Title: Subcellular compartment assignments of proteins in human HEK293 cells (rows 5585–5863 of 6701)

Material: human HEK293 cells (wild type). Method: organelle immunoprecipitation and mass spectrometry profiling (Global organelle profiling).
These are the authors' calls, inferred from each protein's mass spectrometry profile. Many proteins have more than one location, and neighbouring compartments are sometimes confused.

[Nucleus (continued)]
{"Gene": "ZBTB39", "Description": "Zinc finger and BTB domain-containing protein 39"}
{"Gene": "ZBTB40", "Description": "Zinc finger and BTB domain-containing protein 40"}
{"Gene": "ZBTB43", "Description": "Zinc finger and BTB domain-containing protein 43"}
{"Gene": "ZBTB48", "Description": "Zinc finger and BTB domain-containing protein 48"}
{"Gene": "ZBTB5", "Description": "Zinc finger and BTB domain-containing protein 5"}
{"Gene": "ZBTB7A", "Description": "Zinc finger and BTB domain-containing protein 7A"}
{"Gene": "ZC2HC1A", "Description": "Zinc finger C2HC domain-containing protein 1A"}
{"Gene": "ZC3H11A", "Description": "Zinc finger CCCH domain-containing protein 11A"}
{"Gene": "ZC3H13", "Description": "Zinc finger CCCH-type containing 13"}
{"Gene": "ZC3H14", "Description": "Zinc finger CCCH domain-containing protein 14"}
{"Gene": "ZC3H18", "Description": "Zinc finger CCCH domain-containing protein 18"}
{"Gene": "ZC4H2", "Description": "Zinc finger C4H2 domain-containing protein"}
{"Gene": "ZCCHC10", "Description": "Zinc finger CCHC domain-containing protein 10"}
{"Gene": "ZCCHC12", "Description": "Zinc finger CCHC domain-containing protein 12"}
{"Gene": "ZCCHC17", "Description": "Zinc finger CCHC domain-containing protein 17"}
{"Gene": "ZCCHC4", "Description": "rRNA N(6)-adenosine-methyltransferase ZCCHC4"}
{"Gene": "ZCCHC8", "Description": "Zinc finger CCHC domain-containing protein 8"}
{"Gene": "ZDBF2", "Description": "DBF4-type zinc finger-containing protein 2"}
{"Gene": "ZEB1", "Description": "Zinc finger E-box-binding homeobox 1"}
{"Gene": "ZEB2", "Description": "Zinc finger E-box-binding homeobox 2"}
{"Gene": "ZFC3H1", "Description": "Zinc finger C3H1 domain-containing protein"}
{"Gene": "ZFHX3", "Description": "Zinc finger homeobox protein 3"}
{"Gene": "ZFHX4", "Description": "Zinc finger homeobox protein 4"}
{"Gene": "ZFP1", "Description": "Zinc finger protein 1 homolog"}
{"Gene": "ZFP3", "Description": "Zinc finger protein 3 homolog"}
{"Gene": "ZFP62", "Description": "Zinc finger protein 62 homolog"}
{"Gene": "ZFP64", "Description": "Zinc finger protein 64"}
{"Gene": "ZFP91", "Description": "E3 ubiquitin-protein ligase ZFP91"}
{"Gene": "ZFR", "Description": "Zinc finger RNA-binding protein"}
{"Gene": "ZFX", "Description": "Zinc finger X-chromosomal protein"}
{"Gene": "ZHX1", "Description": "Zinc fingers and homeoboxes protein 1"}
{"Gene": "ZHX2", "Description": "Zinc fingers and homeoboxes protein 2"}
{"Gene": "ZHX3", "Description": "Zinc fingers and homeoboxes protein 3"}
{"Gene": "ZIC2", "Description": "Zinc finger protein ZIC 2"}
{"Gene": "ZKSCAN1", "Description": "Zinc finger protein with KRAB and SCAN domains 1"}
{"Gene": "ZKSCAN3", "Description": "Zinc finger protein with KRAB and SCAN domains 3"}
{"Gene": "ZKSCAN4", "Description": "Zinc finger protein with KRAB and SCAN domains 4"}
{"Gene": "ZKSCAN8", "Description": "Zinc finger protein with KRAB and SCAN domains 8"}
{"Gene": "ZMAT2", "Description": "Zinc finger matrin-type protein 2"}
{"Gene": "ZMYM2", "Description": "Zinc finger MYM-type protein 2"}
{"Gene": "ZMYM3", "Description": "Zinc finger MYM-type protein 3"}
{"Gene": "ZMYM4", "Description": "Zinc finger MYM-type protein 4"}
{"Gene": "ZMYND11", "Description": "Zinc finger MYND domain-containing protein 11"}
{"Gene": "ZMYND8", "Description": "Zinc finger MYND-type containing 8"}
{"Gene": "ZNF121", "Description": "Zinc finger protein 121"}
{"Gene": "ZNF131", "Description": "Zinc finger protein 131"}
{"Gene": "ZNF143", "Description": "Zinc finger protein 143"}
{"Gene": "ZNF146", "Description": "Zinc finger protein OZF"}
{"Gene": "ZNF148", "Description": "Zinc finger protein 148"}
{"Gene": "ZNF184", "Description": "Zinc finger protein 184"}
{"Gene": "ZNF195", "Description": "Zinc finger protein 195"}
{"Gene": "ZNF207", "Description": "BUB3-interacting and GLEBS motif-containing protein ZNF207"}
{"Gene": "ZNF213", "Description": "Zinc finger protein 213"}
{"Gene": "ZNF22", "Description": "Zinc finger protein 22"}
{"Gene": "ZNF236", "Description": "Zinc finger protein 236"}
{"Gene": "ZNF239", "Description": "Zinc finger protein 239"}
{"Gene": "ZNF24", "Description": "Zinc finger protein 24"}
{"Gene": "ZNF274", "Description": "Neurotrophin receptor-interacting factor homolog"}
{"Gene": "ZNF280C", "Description": "Zinc finger protein 280C"}
{"Gene": "ZNF281", "Description": "Zinc finger protein 281"}
{"Gene": "ZNF292", "Description": "Zinc finger protein 292"}
{"Gene": "ZNF3", "Description": "Zinc finger protein 3"}
{"Gene": "ZNF316", "Description": "Zinc finger protein 316"}
{"Gene": "ZNF317", "Description": "Zinc finger protein 317"}
{"Gene": "ZNF319", "Description": "Zinc finger protein 319"}
{"Gene": "ZNF326", "Description": "DBIRD complex subunit ZNF326"}
{"Gene": "ZNF335", "Description": "Zinc finger protein 335"}
{"Gene": "ZNF346", "Description": "Zinc finger protein 346"}
{"Gene": "ZNF358", "Description": "Zinc finger protein 358"}
{"Gene": "ZNF362", "Description": "Zinc finger protein 362"}
{"Gene": "ZNF384", "Description": "Zinc finger protein 384"}
{"Gene": "ZNF397", "Description": "Zinc finger protein 397"}
{"Gene": "ZNF407", "Description": "Zinc finger protein 407"}
{"Gene": "ZNF410", "Description": "Zinc finger protein 410"}
{"Gene": "ZNF414", "Description": "Zinc finger protein 414"}
{"Gene": "ZNF445", "Description": "Zinc finger protein 445"}
{"Gene": "ZNF449", "Description": "Zinc finger protein 449"}
{"Gene": "ZNF451", "Description": "E3 SUMO-protein ligase ZNF451"}
{"Gene": "ZNF460", "Description": "Zinc finger protein 460"}
{"Gene": "ZNF48", "Description": "Zinc finger protein 48"}
{"Gene": "ZNF496", "Description": "Zinc finger protein 496"}
{"Gene": "ZNF512", "Description": "Zinc finger protein 512"}
{"Gene": "ZNF512B", "Description": "Zinc finger protein 512B"}
{"Gene": "ZNF516", "Description": "Zinc finger protein 516"}
{"Gene": "ZNF518A", "Description": "Zinc finger protein 518A"}
{"Gene": "ZNF536", "Description": "Zinc finger protein 536"}
{"Gene": "ZNF557", "Description": "Zinc finger protein 557"}
{"Gene": "ZNF574", "Description": "Zinc finger protein 574"}
{"Gene": "ZNF579", "Description": "Zinc finger protein 579"}
{"Gene": "ZNF580", "Description": "Zinc finger protein 580"}
{"Gene": "ZNF581", "Description": "Zinc finger protein 581"}
{"Gene": "ZNF592", "Description": "Zinc finger protein 592"}
{"Gene": "ZNF593", "Description": "Zinc finger protein 593"}
{"Gene": "ZNF609", "Description": "Zinc finger protein 609"}
{"Gene": "ZNF618", "Description": "Zinc finger protein 618"}
{"Gene": "ZNF629", "Description": "Zinc finger protein 629"}
{"Gene": "ZNF638", "Description": "Zinc finger protein 638"}
{"Gene": "ZNF639", "Description": "Zinc finger protein 639"}
{"Gene": "ZNF644", "Description": "Zinc finger protein 644"}
{"Gene": "ZNF646", "Description": "Zinc finger protein 646"}
{"Gene": "ZNF652", "Description": "Zinc finger protein 652"}
{"Gene": "ZNF654", "Description": "Zinc finger protein 654"}
{"Gene": "ZNF655", "Description": "Zinc finger protein 655"}
{"Gene": "ZNF668", "Description": "Zinc finger protein 668"}
{"Gene": "ZNF687", "Description": "Zinc finger protein 687"}
{"Gene": "ZNF689", "Description": "Zinc finger protein 689"}
{"Gene": "ZNF691", "Description": "Zinc finger protein 691"}
{"Gene": "ZNF7", "Description": "Zinc finger protein 7"}
{"Gene": "ZNF710", "Description": "Zinc finger protein 710"}
{"Gene": "ZNF711", "Description": "Zinc finger protein 711"}
{"Gene": "ZNF740", "Description": "Zinc finger protein 740"}
{"Gene": "ZNF746", "Description": "Zinc finger protein 746"}
{"Gene": "ZNF768", "Description": "Zinc finger protein 768"}
{"Gene": "ZNF770", "Description": "Zinc finger protein 770"}
{"Gene": "ZNF771", "Description": "Zinc finger protein 771"}
{"Gene": "ZNF777", "Description": "Zinc finger protein 777"}
{"Gene": "ZNF787", "Description": "Zinc finger protein 787"}
{"Gene": "ZNF8", "Description": "Zinc finger protein 8"}
{"Gene": "ZNF800", "Description": "Zinc finger protein 800"}
{"Gene": "ZNF830", "Description": "Zinc finger protein 830"}
{"Gene": "ZNF865", "Description": "Zinc finger protein 865"}
{"Gene": "ZNHIT1", "Description": "Zinc finger HIT domain-containing protein 1"}
{"Gene": "ZNHIT3", "Description": "Zinc finger HIT domain-containing protein 3"}
{"Gene": "ZNHIT6", "Description": "Box C/D snoRNA protein 1"}
{"Gene": "ZSCAN12", "Description": "Zinc finger and SCAN domain-containing protein 12"}
{"Gene": "ZSCAN26", "Description": "Zinc finger and SCAN domain-containing protein 26"}
{"Gene": "ZSCAN29", "Description": "Zinc finger and SCAN domain-containing protein 29"}
{"Gene": "ZZZ3", "Description": "ZZ-type zinc finger-containing protein 3"}

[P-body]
{"Gene": "DCP1A", "Name": "mRNA-decapping enzyme 1A", "Note": ""}
{"Gene": "DCP1B", "Name": "mRNA-decapping enzyme 1B", "Note": ""}
{"Gene": "DCP2", "Name": "m7GpppN-mRNA hydrolase", "Note": ""}
{"Gene": "EDC3", "Name": "Enhancer of mRNA-decapping protein 3", "Note": ""}
{"Gene": "EDC4", "Name": "Enhancer of mRNA-decapping protein 4", "Note": ""}
{"Gene": "EIF4ENIF1", "Name": "Eukaryotic translation initiation factor 4E transporter", "Note": ""}
{"Gene": "LSM1", "Name": "U6 snRNA-associated Sm-like protein LSm1", "Note": ""}
{"Gene": "LSM14A", "Name": "Protein LSM14 homolog A", "Note": ""}
{"Gene": "LSM14B", "Name": "LSM family member 14B", "Note": ""}
{"Gene": "LSM2", "Name": "U6 snRNA-associated Sm-like protein LSm2", "Note": "UniProt gives nucleus"}
{"Gene": "LSM3", "Name": "U6 snRNA-associated Sm-like protein LSm3", "Note": "UniProt gives nucleus"}
{"Gene": "LSM5", "Name": "U6 snRNA-associated Sm-like protein LSm5", "Note": "UniProt gives nucleus"}
{"Gene": "MARF1", "Name": "Meiosis regulator and mRNA stability factor 1", "Note": "UniProt gives peroxisome"}
{"Gene": "PATL1", "Name": "Protein PAT1 homolog 1", "Note": ""}
{"Gene": "Q6ZMY0", "Name": "3'-5' RNA helicase YTHDC2", "Note": ""}
{"Gene": "XRN1", "Name": "5'-3' exoribonuclease 1", "Note": ""}
{"Gene": "YTHDC2", "Name": "3'-5' RNA helicase YTHDC2", "Note": ""}

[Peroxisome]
{"Gene": "ABCD1", "Protein": "ATP-binding cassette sub-family D member 1", "Note": ""}
{"Gene": "ABCD3", "Protein": "ATP-binding cassette sub-family D member 3", "Note": ""}
{"Gene": "ACAA1", "Protein": "3-ketoacyl-CoA thiolase, peroxisomal", "Note": ""}
{"Gene": "ACAD11", "Protein": "Acyl-CoA dehydrogenase family member 11", "Note": ""}
{"Gene": "ACBD5", "Protein": "Acyl-CoA-binding domain-containing protein 5", "Note": ""}
{"Gene": "ACOT8", "Protein": "Acyl-coenzyme A thioesterase 8", "Note": ""}
{"Gene": "ACOX3", "Protein": "Peroxisomal acyl-coenzyme A oxidase 3", "Note": ""}
{"Gene": "AGPS", "Protein": "Alkyldihydroxyacetonephosphate synthase, peroxisomal", "Note": ""}
{"Gene": "B4DL07", "Protein": "ATP-binding cassette sub-family D member 3", "Note": ""}
{"Gene": "B4DU07", "Protein": "Acyl-coenzyme A oxidase", "Note": ""}
{"Gene": "CAT", "Protein": "Catalase", "Note": ""}
{"Gene": "CROT", "Protein": "Peroxisomal carnitine O-octanoyltransferase", "Note": ""}
{"Gene": "DECR2", "Protein": "Peroxisomal 2,4-dienoyl-CoA reductase [(3E)-enoyl-CoA-producing]", "Note": ""}
{"Gene": "ECI2", "Protein": "Enoyl-CoA delta isomerase 2", "Note": ""}
{"Gene": "EHHADH", "Protein": "Peroxisomal bifunctional enzyme", "Note": ""}
{"Gene": "EPHX2", "Protein": "Bifunctional epoxide hydrolase 2", "Note": ""}
{"Gene": "FAR1", "Protein": "Fatty acyl-CoA reductase 1", "Note": ""}
{"Gene": "FAR2", "Protein": "Fatty acyl-CoA reductase 2", "Note": ""}
{"Gene": "GNPAT", "Protein": "Dihydroxyacetone phosphate acyltransferase", "Note": ""}
{"Gene": "GSTK1", "Protein": "Glutathione S-transferase kappa 1", "Note": ""}
{"Gene": "HACL1", "Protein": "2-hydroxyacyl-CoA lyase 1", "Note": ""}
{"Gene": "HSD17B4", "Protein": "Peroxisomal multifunctional enzyme type 2", "Note": ""}
{"Gene": "LONP2", "Protein": "Lon protease homolog 2, peroxisomal", "Note": ""}
{"Gene": "PAFAH2", "Protein": "Platelet-activating factor acetylhydrolase 2, cytoplasmic", "Note": "UniProt gives cytoplasm and membrane"}
{"Gene": "PECR", "Protein": "Peroxisomal trans-2-enoyl-CoA reductase", "Note": ""}
{"Gene": "PEX1", "Protein": "Peroxisomal ATPase PEX1", "Note": ""}
{"Gene": "PEX12", "Protein": "Peroxisome assembly protein 12", "Note": ""}
{"Gene": "PEX13", "Protein": "Peroxisomal membrane protein PEX13", "Note": ""}
{"Gene": "PEX14", "Protein": "Peroxisomal membrane protein PEX14", "Note": ""}
{"Gene": "PEX16", "Protein": "Peroxisomal membrane protein PEX16", "Note": ""}
{"Gene": "PEX2", "Protein": "Peroxisome biogenesis factor 2", "Note": ""}
{"Gene": "PEX26", "Protein": "Peroxisome assembly protein 26", "Note": ""}
{"Gene": "PEX3", "Protein": "Peroxisomal biogenesis factor 3", "Note": ""}
{"Gene": "PEX5", "Protein": "Peroxisomal targeting signal 1 receptor", "Note": ""}
{"Gene": "PEX6", "Protein": "Peroxisomal ATPase PEX6", "Note": ""}
{"Gene": "PXMP2", "Protein": "Peroxisomal membrane protein 2", "Note": ""}
{"Gene": "SCP2", "Protein": "Sterol carrier protein 2", "Note": ""}
{"Gene": "SLC25A17", "Protein": "Peroxisomal membrane protein PMP34", "Note": ""}
{"Gene": "TMEM135", "Protein": "Transmembrane protein 135", "Note": ""}
{"Gene": "TYSND1", "Protein": "Peroxisomal leader peptide-processing protease", "Note": ""}

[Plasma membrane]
{"Gene or accession": "A8K385", "Name": "Netrin receptor UNC5", "Note": ""}
{"Gene or accession": "AAK1", "Name": "AP2-associated protein kinase 1", "Note": ""}
{"Gene or accession": "ABCC1", "Name": "Multidrug resistance-associated protein 1", "Note": ""}
{"Gene or accession": "ABCC4", "Name": "ATP-binding cassette sub-family C member 4", "Note": ""}
{"Gene or accession": "ABHD17B", "Name": "Alpha/beta hydrolase domain-containing protein 17B", "Note": ""}
{"Gene or accession": "ABL1", "Name": "Tyrosine-protein kinase ABL1", "Note": "UniProt gives cytoplasm and cytoskeleton"}
{"Gene or accession": "ACTN1", "Name": "Alpha-actinin-1", "Note": ""}
{"Gene or accession": "ACVR2A", "Name": "Activin receptor type-2A", "Note": ""}
{"Gene or accession": "ADAM10", "Name": "Disintegrin and metalloproteinase domain-containing protein 10", "Note": ""}
{"Gene or accession": "ADAM11", "Name": "Disintegrin and metalloproteinase domain-containing protein 11", "Note": ""}
{"Gene or accession": "ADAM22", "Name": "Disintegrin and metalloproteinase domain-containing protein 22", "Note": ""}
{"Gene or accession": "ADCY3", "Name": "Adenylate cyclase type 3", "Note": ""}
{"Gene or accession": "ADCY6", "Name": "Adenylate cyclase type 6", "Note": ""}
{"Gene or accession": "ADCY9", "Name": "Adenylate cyclase type 9", "Note": ""}
{"Gene or accession": "ADGRL1", "Name": "Adhesion G protein-coupled receptor L1", "Note": ""}
{"Gene or accession": "ADGRL2", "Name": "Adhesion G protein-coupled receptor L2", "Note": ""}
{"Gene or accession": "ADGRL3", "Name": "Adhesion G protein-coupled receptor L3", "Note": ""}
{"Gene or accession": "ADIPOR1", "Name": "Adiponectin receptor protein 1", "Note": ""}
{"Gene or accession": "AFDN", "Name": "Afadin", "Note": ""}
{"Gene or accession": "AHCYL2", "Name": "Adenosylhomocysteinase 3", "Note": "UniProt gives cytoplasm and microsome"}
{"Gene or accession": "AHNAK", "Name": "Neuroblast differentiation-associated protein AHNAK", "Note": "UniProt gives nucleus"}
{"Gene or accession": "AHNAK2", "Name": "Protein AHNAK2", "Note": "UniProt gives nucleus"}
{"Gene or accession": "AIDA", "Name": "Axin interactor, dorsalization-associated protein", "Note": ""}
{"Gene or accession": "AKAP5", "Name": "A-kinase anchor protein 5", "Note": ""}
{"Gene or accession": "ALCAM", "Name": "CD166 antigen", "Note": ""}
{"Gene or accession": "AMER1", "Name": "APC membrane recruitment protein 1", "Note": ""}
{"Gene or accession": "ANLN", "Name": "Anillin", "Note": "UniProt gives nucleus and cytoplasm"}
{"Gene or accession": "ANTXR1", "Name": "Anthrax toxin receptor 1", "Note": ""}
{"Gene or accession": "AP2B1", "Name": "AP-2 complex subunit beta", "Note": ""}
{"Gene or accession": "AP2M1", "Name": "AP-2 complex subunit mu", "Note": ""}
{"Gene or accession": "AP2S1", "Name": "AP-2 complex subunit sigma", "Note": ""}
{"Gene or accession": "ARF6", "Name": "ADP-ribosylation factor 6", "Note": ""}
{"Gene or accession": "ARHGAP26", "Name": "Rho GTPase-activating protein 26", "Note": ""}
{"Gene or accession": "ARHGAP35", "Name": "Rho GTPase-activating protein 35", "Note": ""}
{"Gene or accession": "ARHGAP5", "Name": "Rho GTPase-activating protein 5", "Note": ""}
{"Gene or accession": "ARHGEF12", "Name": "Rho guanine nucleotide exchange factor 12", "Note": "UniProt gives cytoplasm and membrane"}
{"Gene or accession": "ARHGEF6", "Name": "Rho guanine nucleotide exchange factor 6", "Note": "UniProt gives cell projection and lamellipodium"}
{"Gene or accession": "ARHGEF7", "Name": "Rho guanine nucleotide exchange factor 7", "Note": ""}
{"Gene or accession": "ARL15", "Name": "ADP-ribosylation factor-like protein 15", "Note": ""}
{"Gene or accession": "ARVCF", "Name": "Splicing regulator ARVCF", "Note": ""}
{"Gene or accession": "ASAP1", "Name": "Arf-GAP with SH3 domain, ANK repeat and PH domain-containing protein 1", "Note": "UniProt gives cytoplasm and membrane"}
{"Gene or accession": "ATP11C", "Name": "Phospholipid-transporting ATPase IG", "Note": ""}
{"Gene or accession": "ATP1A1", "Name": "Sodium/potassium-transporting ATPase subunit alpha-1", "Note": ""}
{"Gene or accession": "ATP1A3", "Name": "Sodium/potassium-transporting ATPase subunit alpha-3", "Note": ""}
{"Gene or accession": "ATP1B1", "Name": "Sodium/potassium-transporting ATPase subunit beta-1", "Note": ""}
{"Gene or accession": "ATP1B3", "Name": "Sodium/potassium-transporting ATPase subunit beta-3", "Note": ""}
{"Gene or accession": "ATP2B1", "Name": "Plasma membrane calcium-transporting ATPase 1", "Note": ""}
{"Gene or accession": "B2M", "Name": "Beta-2-microglobulin", "Note": ""}
{"Gene or accession": "B2R7R4", "Name": "Synaptotagmin-like protein 4", "Note": ""}
{"Gene or accession": "B3KNF9", "Name": "Nischarin", "Note": ""}
{"Gene or accession": "B3KNN9", "Name": "CD166 antigen", "Note": ""}
{"Gene or accession": "B3KW93", "Name": "Sodium/potassium-transporting ATPase subunit alpha", "Note": ""}
{"Gene or accession": "B3KXG0", "Name": "cDNA FLJ45349 fis, clone BRHIP3011460, highly similar to Homo sapiens Src homology 3 domain-containing guanine nucleotide exchange factor (SGEF), mRNA", "Note": ""}
{"Gene or accession": "B4DF11", "Name": "cDNA FLJ51970, highly similar to Homo sapiens cordon-bleu homolog (COBL), mRNA", "Note": ""}
{"Gene or accession": "B4DXB9", "Name": "Serine--tRNA ligase, mitochondrial", "Note": ""}
{"Gene or accession": "B4E106", "Name": "Monocarboxylate transporter 1", "Note": ""}
{"Gene or accession": "B4E2V3", "Name": "non-specific serine/threonine protein kinase", "Note": ""}
{"Gene or accession": "B7Z2R3", "Name": "Tight junction protein 2", "Note": ""}
{"Gene or accession": "BAIAP2L1", "Name": "BAR/IMD domain-containing adapter protein 2-like 1", "Note": "UniProt gives cytoplasm and cytoskeleton"}
{"Gene or accession": "BASP1", "Name": "Brain acid soluble protein 1", "Note": ""}
{"Gene or accession": "BCAM", "Name": "Basal cell adhesion molecule", "Note": ""}
{"Gene or accession": "BCL2L12", "Name": "Bcl-2-like protein 12", "Note": ""}
{"Gene or accession": "BICD2", "Name": "Protein bicaudal D homolog 2", "Note": "UniProt gives Golgi and cytoplasm"}
{"Gene or accession": "BIN1", "Name": "Myc box-dependent-interacting protein 1", "Note": ""}
{"Gene or accession": "BMP2K", "Name": "BMP-2-inducible protein kinase", "Note": "UniProt gives nucleus"}
{"Gene or accession": "BMPR1A", "Name": "Bone morphogenetic protein receptor type-1A", "Note": ""}
{"Gene or accession": "BSG", "Name": "Basigin", "Note": ""}
{"Gene or accession": "BTBD9", "Name": "BTB/POZ domain-containing protein 9", "Note": ""}
{"Gene or accession": "BTN2A1", "Name": "Butyrophilin subfamily 2 member A1", "Note": ""}
{"Gene or accession": "C12orf57", "Name": "Protein C10", "Note": "UniProt gives cytoplasm"}
{"Gene or accession": "C1orf21", "Name": "Uncharacterized protein C1orf21", "Note": ""}
{"Gene or accession": "C1orf226", "Name": "Uncharacterized protein C1orf226", "Note": ""}
{"Gene or accession": "C2CD5", "Name": "C2 domain-containing protein 5", "Note": ""}
{"Gene or accession": "CABLES2", "Name": "CDK5 and ABL1 enzyme substrate 2", "Note": ""}
{"Gene or accession": "CACHD1", "Name": "VWFA and cache domain-containing protein 1", "Note": ""}
{"Gene or accession": "CACNA2D1", "Name": "Voltage-dependent calcium channel subunit alpha-2/delta-1", "Note": ""}
{"Gene or accession": "CACNA2D2", "Name": "Voltage-dependent calcium channel subunit alpha-2/delta-2", "Note": ""}
{"Gene or accession": "CADM1", "Name": "Cell adhesion molecule 1", "Note": ""}
{"Gene or accession": "CADM4", "Name": "Cell adhesion molecule 4", "Note": ""}
{"Gene or accession": "CAMK2G", "Name": "Calcium/calmodulin-dependent protein kinase type II subunit gamma", "Note": "UniProt gives sarcoplasmic reticulum membrane"}
{"Gene or accession": "CAMKV", "Name": "CaM kinase-like vesicle-associated protein", "Note": ""}
{"Gene or accession": "CAPN5", "Name": "Calpain-5", "Note": ""}
{"Gene or accession": "CARMIL1", "Name": "F-actin-uncapping protein LRRC16A", "Note": ""}
{"Gene or accession": "CASK", "Name": "Peripheral plasma membrane protein CASK", "Note": ""}
{"Gene or accession": "CASKIN2", "Name": "Caskin-2", "Note": "UniProt gives cytoplasm"}
{"Gene or accession": "CAV1", "Name": "Caveolin-1", "Note": ""}
{"Gene or accession": "CAVIN1", "Name": "Caveolae-associated protein 1", "Note": ""}
{"Gene or accession": "CCDC8", "Name": "Coiled-coil domain containing protein 8", "Note": ""}
{"Gene or accession": "CCDC85C", "Name": "Coiled-coil domain-containing protein 85C", "Note": ""}
{"Gene or accession": "CCM2", "Name": "Cerebral cavernous malformations 2 protein", "Note": "UniProt gives cytoplasm"}
{"Gene or accession": "CCNYL1", "Name": "Cyclin-Y-like protein 1", "Note": ""}
{"Gene or accession": "CD109", "Name": "CD109 antigen", "Note": ""}
{"Gene or accession": "CD151", "Name": "CD151 antigen", "Note": ""}
{"Gene or accession": "CD276", "Name": "CD276 antigen", "Note": ""}